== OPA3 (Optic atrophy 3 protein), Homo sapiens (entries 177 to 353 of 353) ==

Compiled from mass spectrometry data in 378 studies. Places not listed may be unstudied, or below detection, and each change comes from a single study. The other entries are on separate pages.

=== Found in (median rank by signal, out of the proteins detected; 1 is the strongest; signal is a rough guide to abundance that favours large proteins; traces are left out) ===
* NCI-H2030 cells	no. 3600 of 6200 (1 study)
* AML cells	no. 3400 of 5400 (2 studies, 3300 to 3500)
* WM239A cells	no. 3900 of 7200 (1 study)
* Merkel cell carcinoma xenograft tumor (Homo sapiens with Mus musculus)	no. 4800 of 11000 (1 study)
* MM6 cells	no. 3600 of 5900 (1 study)
* kidney tubulointerstitium	no. 3800 of 6800 (1 study)
* OPM-2 cells	no. 4200 of 8100 (1 study)
* LP-1 cells	no. 4200 of 8100 (1 study)
* KMS-34 cells	no. 3200 of 4700 (1 study)
* colorectal tumor	no. 4700 of 10000 (1 study)
* MD55A3 cells	no. 4100 of 7700 (1 study)
* LNCaP AI cells	no. 3800 of 6700 (1 study)
* hippocampal graft (Homo sapiens with Mus musculus)	no. 4100 of 7600 (1 study)
* Huh7 cells (Homo sapiens with MERS coronavirus)	no. 3900 of 6900 (1 study)
* A549 cells (Homo sapiens with Influenza B virus)	no. 3400 of 5300 (1 study)
* A549-ACE2 cells	no. 3600 of 6000 (2 studies, 3500 to 3800)
* organotypic epidermis	no. 3900 of 6700 (1 study)
* esophagus	no. 3600 of 5900 (2 studies, 3300 to 4000)
* breast tumor	no. 3900 of 6700 (1 study)
* tumor pericytes	no. 3600 of 5600 (1 study)
* HT-29 cells	no. 4500 of 9100 (3 studies, 4400 to 4900)
* UT-7 cells	no. 3700 of 5900 (1 study)
* neurons	no. 3600 of 5800 (1 study)
* HCT116 cells	no. 4100 of 7400 (5 studies, 2600 to 7500)
* CD8+ CAR-T cells	no. 3800 of 6400 (1 study)
* double-positive cells	no. 3600 of 5800 (1 study)
* Huh7 cells (Homo sapiens with SARS coronavirus)	no. 3900 of 6500 (1 study)
* A549-hACE2 cells	no. 4000 of 6700 (1 study)
* T47D cells	no. 4000 of 6900 (1 study)
* T cells	no. 3600 of 5400 (1 study)
* SK-MEL-2 cells	no. 3900 of 6600 (1 study)
* KG-1 cells	no. 3800 of 6000 (1 study)
* lung	no. 4900 of 9800 (2 studies, 4500 to 5200)
* exocrine pancreas parenchyma	no. 3800 of 5900 (1 study)
* SW620 cells	no. 4200 of 7200 (1 study)
* SD-1 cells	no. 3700 of 5700 (1 study)
* Huh7 cells	no. 4400 of 7900 (4 studies, 3700 to 6900)
* A549-hACE2 cells (Homo sapiens with Severe acute respiratory syndrome coronavirus 2)	no. 4100 of 6700 (1 study)
* liver metastasis	no. 4200 of 7000 (1 study)
* synovial membrane	no. 4200 of 7000 (1 study)
* HPAC cells	no. 3900 of 6100 (1 study)
* MOLM-13 cells	no. 4400 of 7600 (2 studies, 3600 to 5200)
* induced pluripotent stem cells	no. 4400 of 7800 (5 studies, 3500 to 4900)
* PSN1 cells	no. 4800 of 8900 (1 study)
* ME-1 cells	no. 3900 of 5800 (1 study)
* Jurkat cells	no. 4400 of 7500 (7 studies, 3200 to 5600)
* GSC456 glioblastoma stem cells	no. 4300 of 7000 (1 study)
* ARPE-19 cells	no. 4200 of 6600 (2 studies, 2900 to 5400)
* iPSC-derived cardiac cells	no. 4300 of 6800 (1 study)
* A549 cells (Homo sapiens with Simian adenovirus Y25 with Severe acute respiratory syndrome coronavirus 2)	no. 4100 of 6400 (1 study)
* Kasumi-1 cells	no. 4000 of 5900 (1 study)
* HMy2.C1R cells	no. 4600 of 7700 (1 study)
* LS174T cells	no. 4000 of 6000 (1 study)
* Mono-Mac-6 cells	no. 4100 of 6000 (1 study)
* NCI-H1568 cells	no. 4400 of 7200 (1 study)
* HaCaT cells	no. 5000 of 9000 (2 studies, 4700 to 5200)
* MelJuSo cells	no. 4300 of 6700 (1 study)
* HEL92.1.7 cells	no. 4100 of 5800 (1 study)
* EOL-1 cells	no. 4100 of 5900 (1 study)
* SW1463 cells	no. 5000 of 8600 (1 study)
* Hep3B2.1-7 cells	no. 4300 of 6600 (1 study)
* GP2d cells	no. 4200 of 6200 (1 study)
* prefrontal cortex	no. 5000 of 8500 (1 study)
* OCI-Ly1 cells	no. 4800 of 7900 (1 study)
* D283 Med cells	no. 5300 of 9600 (1 study)
* SH-SY5Y cells	no. 5200 of 8900 (4 studies, 4700 to 5700)
* neural progenitor cells	no. 4700 of 7300 (3 studies, 3500 to 4800)
* DLD-1 cells	no. 5200 of 8900 (3 studies, 2300 to 5800)
* OV81.2 cells	no. 4700 of 7200 (1 study)
* SK-N-BE(2) cells	no. 4800 of 7600 (1 study)
* foreskin fibroblasts	no. 4700 of 7200 (1 study)
* prostate cancer cells	no. 5500 of 9600 (1 study)
* iPSC-derived neural cells	no. 5100 of 8300 (1 study)
* hepatic stellate cells	no. 4500 of 6400 (1 study)
* BT-20 cells	no. 5100 of 8100 (1 study)
* iPSC-derived endothelial cells	no. 4700 of 6700 (1 study)
* kidney tubular epithelial cells	no. 5500 of 9200 (1 study)
* 1BR3-hTERT cells	no. 4900 of 7400 (1 study)
* JJN-3 cells	no. 5400 of 8400 (1 study)
* iPSC-derived astrocytes (Homo sapiens with JC polyomavirus)	no. 5100 of 7600 (1 study)
* GAMG cells	no. 5100 of 7400 (1 study)
* Ewing sarcoma cells	no. 5100 of 7300 (1 study)
* embryonic stem cells	no. 5900 of 9300 (2 studies, 5800 to 6000)
* TT cells	no. 5600 of 8100 (1 study)
* NCI-H929 cells	no. 5800 of 8500 (1 study)
* embryoid bodies	no. 6000 of 9000 (1 study)
* lymphoma cell lines	no. 6100 of 9100 (1 study)
* 1321N1 cells	no. 6900 of 11000 (1 study)
* MDA-MB-468 cells	no. 7000 of 11000 (1 study)

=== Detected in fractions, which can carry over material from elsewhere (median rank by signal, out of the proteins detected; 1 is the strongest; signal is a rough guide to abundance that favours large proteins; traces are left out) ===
* HEK293T cells, mitochondria	no. 550 of 2800 (2 studies, 430 to 670)
* HCT116 cells, mitochondria	no. 590 of 2700 (1 study)
* induced pluripotent stem cells, mitochondria-enriched membranes	no. 880 of 3300 (1 study)
* SK-N-AS cells, plasma membrane	no. 1300 of 4400 (1 study)
* glioblastoma cells, mitochondria-associated membranes	no. 1800 of 7500 (1 study)

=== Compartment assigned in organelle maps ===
* mitochondrion	U2OS cells, NCI-H1975 cells, NCI-H2009 cells, Flp-In 293 cells, SGBS adipocytes, THP-1 cells, iNeurons, A549 cells

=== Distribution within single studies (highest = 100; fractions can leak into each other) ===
* hepatocytes 100, Kupffer cells 46, hepatic stellate cells 27, liver sinusoidal endothelial cells 9
* KG-1a cells 100, SET-2 cells 96, HL-60 cells 94, MM1 cells 73, down to OCI-AML5 cells 29
* A375 cells 100, RPMI-7951 cells 90, SK-MEL-1 cells 68, SK-MEL-3 cells 64, down to G-361 cells 28
* Caco-2 cells membranes 100, PNT2 cells membranes 22, SK-BR-3 cells membranes 18
* PLC/PRF/5 cells 100, HepG2 cells 62, SNU-182 cells 52, Hep3B cells 50, down to PH5CH hepatocytes 21
* BLM cells 100, K562 cells 92, LPS141 cells 77, SK-MEL-147 cells 75, down to Jurkat cells 31
* PLC/PRF/5 cells 100, HepG2 cells 62, SNU-182 cells 52, Hep3B cells 50, down to PH5CM-LTb1 cells 17
* GIN31 cells 100, astrocytes 83, GIN8 cells 48, GIN28 cells 40

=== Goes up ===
* PR8 virus with NS1 F103/M106 infection vs mock [human A549 cells]: 1.6-fold (n=6)
* STM METTL3 inhibitor vs DMSO [cultured human cells]: 1.6-fold (n=4)
* rosiglitazone vs solvent control [adipocytes differentiated in culture from stromal vascular fraction cells of human subcutaneous adipose tissue]: 3.3-fold (n=7)
* menadione vs untreated [human DU145 prostate cancer cells]: 1.7-fold (n=4)
* neoplastic parenchyma vs histologically healthy acinar parenchyma [microdissected parenchymal regions of pancreas from pancreatic ductal adenocarcinoma patients]: 2-fold (n=9)
* hypoxia (1% O2, 1 week) vs normoxia (21% O2) [human HEK293 wild-type cells]: 1.8-fold (n=3)
* AIFM1 knockout vs wild type [AIFM1 complex size-exclusion fractions (100-200 kDa) of lysates from human HEK293T cells]: quantified only in AIFM1 KO (n=4)
* narciclasine (24 h) vs DMSO [human HMC3 microglial cells]: 1.9-fold (n=3)
* RSL3 vs vehicle (DMSO) [human HT-1080 fibrosarcoma cells]: 1.4-fold (n=3)
* PHD2 and GSTP1 double knockout vs control [human HT29 colorectal cancer cells]: 2.1-fold (n=3)
* MERS-CoV infection (24 h) vs mock [human Huh7 hepatoma cells]: 1.5-fold (n=3)
* replicative senescent vs proliferative, both ATP-supplemented [NP-40-soluble fraction of human IMR90 lung fibroblasts]: 1.5-fold (n=4)
* Inflachromene (5 days) vs untreated [proliferative early-passage human IMR90 lung fibroblasts]: 2.2-fold (n=3)
* hydrogen peroxide (2 h, lysed 24 h later) vs untreated [proliferative early-passage human IMR90 lung fibroblasts]: 1.6-fold (n=3)
* induced hepatocytes vs iPSCs, both control [induced hepatocytes differentiated from human iPSCs in culture vs human induced pluripotent stem cells]: 2.1-fold (n=5)
* day 10 vs day 0 of neuronal differentiation [H9 human embryonic stem cells differentiating into induced neurons by NGN2 induction]: 1.5-fold (n=2)
* day 12 vs day 0 of neuronal differentiation [H9 human embryonic stem cells differentiating into induced neurons by NGN2 induction]: 1.4-fold (n=2)
* day 7 of neuronal induction vs undifferentiated iPSCs [human iPSC-derived cells carrying doxycycline-inducible NGN2, cultured feeder-free]: 1.8-fold (n=3)
* day 14 of neuronal induction vs undifferentiated iPSCs [human iPSC-derived cells carrying doxycycline-inducible NGN2, cultured feeder-free]: 2.2-fold (n=3)
* day 60 vs day 5 of maturation, wild type [human iPSC-derived cardiomyocytes]: 8.6-fold (n=3)
* day 60 vs day 5 of maturation, cTnC D65A mutant [human iPSC-derived cardiomyocytes]: 12-fold (n=3)
* day 17 of differentiation vs day 0 [human induced pluripotent stem cells differentiated into keratinocytes in culture]: 2.1-fold (n=5)
* day 7 of differentiation vs day 0 iPSCs [human Ff-I01 iPSCs differentiated into hepatocyte-like cells in 2D culture]: 1.6-fold (n=3)
* day 9 of differentiation vs day 0 iPSCs [human Ff-I01 iPSCs differentiated into hepatocyte-like cells in 2D culture]: 1.5-fold (n=3)
* day 11 of differentiation vs day 0 iPSCs [human Ff-I01 iPSCs differentiated into hepatocyte-like cells in 2D culture]: 1.7-fold (n=3)
* day 13 of differentiation vs day 0 iPSCs [human Ff-I01 iPSCs differentiated into hepatocyte-like cells in 2D culture]: 2.6-fold (n=3); this study has 2 more such comparisons
* differentiation day 1 (24 h) vs proliferating myoblasts (day -1) [immortalized human KM155C25 skeletal muscle satellite cells]: 1.5-fold (n=3)
* differentiation day 2 (48 h) vs proliferating myoblasts (day -1) [immortalized human KM155C25 skeletal muscle satellite cells]: 1.6-fold (n=3)
* differentiation day 3 (72 h) vs proliferating myoblasts (day -1) [immortalized human KM155C25 skeletal muscle satellite cells]: 1.6-fold (n=3)
* differentiation day 4 (96 h) vs proliferating myoblasts (day -1) [immortalized human KM155C25 skeletal muscle satellite cells]: 1.5-fold (n=3)
* hepatocellular carcinoma vs intrahepatic cholangiocarcinoma on normal liver [fresh-frozen tumour tissue from patients with liver or bile duct cancers]: 5.3-fold (n=6)
* long-term estrogen-deprived (LTED) vs parental, both serum-starved and unstimulated [human MCF7 breast cancer cells]: 2.3-fold (n=3)
* palbociclib (7 days) vs DMSO, serum-free medium for the last 24 h [human MDA-MB-231 breast cancer cells]: 1.3-fold (n=3)
* RMC-7977 (168 h) vs DMSO [human PANC-1 pancreatic cancer cells]: 1.6-fold (n=3)
* 500 nM brequinar (7 days) vs DMSO [human PaTu-8902 pancreatic cancer cells]: 1.5-fold (n=3)
* 5 uM brequinar (7 days) vs DMSO [human PaTu-8902 pancreatic cancer cells]: 1.8-fold (n=3)
* day 18 vs day 0 of neuronal induction, 3D culture [human ReNcell neural stem cells differentiated into neurons]: 1.7-fold (n=2)
* differentiated vs undifferentiated, wild type [human SH-SY5Y neuroblastoma cells]: quantified only in Diff WT (n=3)
* retinoic acid in 10% FBS for 6 days vs undifferentiated [human SH-SY5Y neuroblastoma cells]: 2.7-fold (n=3)
* retinoic acid then retinoic acid plus TPA in 10% FBS for 6 days vs undifferentiated [human SH-SY5Y neuroblastoma cells]: 2.2-fold (n=3)
* retinoic acid in 3% FBS for 6 days vs undifferentiated [human SH-SY5Y neuroblastoma cells]: 2.6-fold (n=3)
* retinoic acid then retinoic acid plus TPA in 3% FBS for 6 days vs undifferentiated [human SH-SY5Y neuroblastoma cells]: 2.1-fold (n=3)
* differentiation for 10 days vs undifferentiated, wild type [human SH-SY5Y neuroblastoma cells]: 1.8-fold (n=3)
* PMA-differentiated M0 macrophages vs undifferentiated THP-1 monocytes [PMA-differentiated human THP-1 macrophages vs human THP-1 cells]: 2.4-fold (n=3)
* TBXT-inhibiting DARPin D4 vs control DARPin E3_5, both with IGFBP3 knockout [human UM-Chor1 chordoma cells expressing Cas9]: 1.6-fold (n=3)

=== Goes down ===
* 22Rv1 prostate cancer cells vs benign RWPE-1 cells, both in MEM [human 22Rv1 prostate cancer cells vs human RWPE-1 benign prostate epithelial cells]: 3.2-fold (n=3)
* LPS (24 h) vs untreated [differentiated polarized monolayers of human ARPE-19 cells]: 2.2-fold (n=3)
* EBV infection (2 days) vs uninfected [primary B cells isolated from human peripheral blood and cultured]: 1.4-fold (n=3)
* EBV infection (4 days) vs uninfected [primary B cells isolated from human peripheral blood and cultured]: 3-fold (n=3)
* EBV infection (7 days) vs uninfected [primary B cells isolated from human peripheral blood and cultured]: 3.6-fold (n=3)
* EBV infection (14 days) vs uninfected [primary B cells isolated from human peripheral blood and cultured]: 2.7-fold (n=3)
* EBV infection (28 days) vs uninfected [primary B cells isolated from human peripheral blood and cultured]: 2.1-fold (n=3)
* iPSC 201B7 vs parental dermal fibroblasts [human induced pluripotent stem cells 201B7 vs human dermal fibroblasts HDF1388 in culture]: 2.2-fold (n=3)
* severe alcohol-related hepatitis vs healthy liver [RIPA-soluble protein fraction of human liver tissue]: 1.9-fold (n=11)
* LNCaP prostate cancer cells vs benign RWPE-1 cells, both in MEM [human LNCaP prostate cancer cells vs human RWPE-1 benign prostate epithelial cells]: 2.8-fold (n=3)
* CL1-5 cell line vs CL1-0 cell line [membrane proteins from human lung adenocarcinoma cell lines]: 1.8-fold (n=3)
* COX4I1 sgRNA vs control sgRNA [mitochondria isolated from human MOLM-13 Cas9-expressing leukemia cells]: 1.8-fold (n=3)
* PC3 prostate cancer cells vs benign RWPE-1 cells, both in MEM [human PC3 prostate cancer cells vs human RWPE-1 benign prostate epithelial cells]: 1.6-fold (n=3)
* STAU1 knockdown vs control [human RD embryonal rhabdomyosarcoma cells]: 1.8-fold (n=3)
* 10 µM TBBPA vs DMSO (8 days) [in vitro differentiated human SGBS adipocytes]: 1.5-fold (n=4)
* 10 µM TCBPA vs DMSO (8 days) [in vitro differentiated human SGBS adipocytes]: 1.8-fold (n=4)
* temozolomide for 6 days vs untreated [human U251 glioblastoma cells under continuous temozolomide treatment]: 3.5-fold (n=5)

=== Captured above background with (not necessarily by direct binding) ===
* x-alk-IAA probe with UV vs DMSO vehicle [neutravidin pull-downs of clicked probe-labeled proteins from human epithelial cancer cells]: quantified only in x-alk-IAA UV (n=4)
* x-alk-IAA probe with UV vs without UV [neutravidin pull-downs of clicked probe-labeled proteins from human epithelial cancer cells]: quantified only in x-alk-IAA UV (n=4)
* EGFP-MAST1 truncation mast27 pull-down vs EGFP alone [GFP-Trap pull-downs from human HEK293 cells overexpressing EGFP-tagged constructs]: quantified only in MAST1 trunc 27 (n=3)
* FAM134B BiCAP pull-down vs control vector pull-down, both with Torin 1 [anti-GFP BiCAP pull-downs from human HEK293T cells co-expressing V1 and V2 constructs]: quantified only in FAM134B Torin (n=3)

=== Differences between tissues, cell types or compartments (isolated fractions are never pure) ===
* membrane/organelle fraction vs cytosol, resting cells [Homo sapiens CD4+ T cells]: 4.5-fold higher (n=3)
* isolated cerebral vessels vs bulk cortical tissue [cortical brain tissue of healthy adult humans]: 6.9-fold higher (n=4)
* nuclear vs cytoplasmic fraction, mock-infected [Homo sapiens foreskin fibroblasts]: 4-fold higher (n=3)
* hepatic stellate cells vs hepatocytes [Homo sapiens]: 3.6-fold lower (n=3)
* HepG2 cells vs PH5CH hepatocytes [Homo sapiens]: 2.7-fold higher (n=3)
* HLE cells vs PH5CH hepatocytes [Homo sapiens]: 2-fold higher (n=3)
* liver sinusoidal endothelial cells vs hepatocytes [Homo sapiens]: 11-fold lower (n=3)
* hSYN1::dTomato+ neurons vs SOX2::EGFP+ progenitors at day 60 [Homo sapiens]: 1.5-fold higher (n=3)